inpp5ka Inositol polyphosphate 5-phosphatase Ka, Danio rerio [A0A0R4IWP4]

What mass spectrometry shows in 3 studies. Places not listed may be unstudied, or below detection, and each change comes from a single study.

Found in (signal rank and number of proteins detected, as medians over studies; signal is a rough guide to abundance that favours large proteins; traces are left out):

- eye  #940 of 2700 (1 study)
- larva  #2500 of 6000 (1 study)
- PAC2 cells  #3000 of 6400 (1 study)